GEA2 (ARF guanine-nucleotide exchange factor 2) in Saccharomyces cerevisiae

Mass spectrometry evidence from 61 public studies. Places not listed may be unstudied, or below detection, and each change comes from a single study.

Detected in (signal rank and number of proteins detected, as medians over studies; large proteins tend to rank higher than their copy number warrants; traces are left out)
- cultured cells — rank 1400 of 3500 (52 studies, middle half 1000 to 1600)
- meiotic cells — rank 1500 of 2600 (1 study)

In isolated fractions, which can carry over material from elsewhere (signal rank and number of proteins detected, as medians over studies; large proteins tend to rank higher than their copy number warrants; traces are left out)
- cultured cells, ribosomes — rank 310 of 1900 (1 study)
- cultured cells, insoluble fraction — rank 750 of 3300 (1 study)
- cultured cells, chromatin — rank 1300 of 4600 (1 study)

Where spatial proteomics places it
- golgi apparatus — yeast cells
- Golgi apparatus — yeast cells

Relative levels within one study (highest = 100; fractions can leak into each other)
- fractions of cultured cells: 24,000 g pellet 100, 78,000 g pellet 91, 12,000 g pellet 86, cytosol 83, down to 1,000 g pellet 12

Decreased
- nitrogen limitation (C/N 50) vs carbon limitation — Saccharomyces cerevisiae chemostat cultures at dilution rate 0.2 per hour — 1.3x (n=2)

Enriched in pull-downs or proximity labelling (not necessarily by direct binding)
- GFP-Sgt1 pull-down vs GFP alone, at 30 °C — anti-GFP pull-downs from Saccharomyces cerevisiae cells expressing GFP or GFP-Sgt1 — 2.5x (n=4)
- GFP-Sgt1 pull-down vs GFP alone, after heat shock at 42 °C for 30 min — anti-GFP pull-downs from Saccharomyces cerevisiae cells expressing GFP or GFP-Sgt1 — 2.7x (n=4)
- wild-type uS5-FTP pull-down vs FTP alone — FTP affinity purifications from Saccharomyces cerevisiae cells — quantified only in uS5 wild type (n=4)
- Mcm4-GFP pull-down vs untagged control, both untreated — GFP-trap pull-downs from Saccharomyces cerevisiae W303 cells — 9.9x (n=4)
- Mcm4-GFP pull-down vs untagged control, both with MMS — GFP-trap pull-downs from Saccharomyces cerevisiae W303 cells — 6.1x (n=3)
- ALFA-tagged Lcb1 lacking transmembrane helix 1 pull-down vs untagged control pull-down — anti-ALFA pull-downs from Saccharomyces cerevisiae cells — 2.2x (n=3)

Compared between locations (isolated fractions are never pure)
- Elo3-isolated ER membranes vs whole cell lysate — Saccharomyces cerevisiae cells expressing Elo3 bait grown in SCD complete medium — 2.2x higher (n=3)
- Rtn1-isolated ER membranes vs whole cell lysate — Saccharomyces cerevisiae cells expressing Rtn1 bait grown in SCD complete medium — 2.4x higher (n=3)

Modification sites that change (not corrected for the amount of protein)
- S299 phosphorylation (P39993): nitrogen starvation vs exponential growth, wild type — Saccharomyces cerevisiae wild-type cells grown in synthetic dextrose complete medium — 1.5x higher (n=6)
- S315 phosphorylation (P39993): rapamycin for 1 h vs untreated, in npr1 deletion cells — Saccharomyces cerevisiae cells grown in synthetic dextrose complete medium — 3.1x lower (n=3)
- S315 phosphorylation (P39993): nitrogen starvation vs exponential growth, wild type — Saccharomyces cerevisiae wild-type cells grown in synthetic dextrose complete medium — 1.9x lower (n=6)
- S317 phosphorylation (P39993): rapamycin for 1 h vs untreated, in npr1 deletion cells — Saccharomyces cerevisiae cells grown in synthetic dextrose complete medium — 2.6x lower (n=3)
- S317 phosphorylation (P39993): nitrogen starvation vs exponential growth, wild type — Saccharomyces cerevisiae wild-type cells grown in synthetic dextrose complete medium — 2x lower (n=6)
- T1445 phosphorylation (P39993): nitrogen starvation vs exponential growth, wild type — Saccharomyces cerevisiae wild-type cells grown in synthetic dextrose complete medium — 1.7x higher (n=6)
- T313 phosphorylation (P39993): rapamycin for 1 h vs untreated, in npr1 deletion cells — Saccharomyces cerevisiae cells grown in synthetic dextrose complete medium — 2.2x lower (n=3)
- T313 phosphorylation (P39993): heat shock vs exponential growth, both untreated — Saccharomyces cerevisiae cells grown in SD medium — 5.4x lower (n=3)
- T313 phosphorylation (P39993): nitrogen starvation vs exponential growth, wild type — Saccharomyces cerevisiae wild-type cells grown in synthetic dextrose complete medium — 1.6x lower (n=6)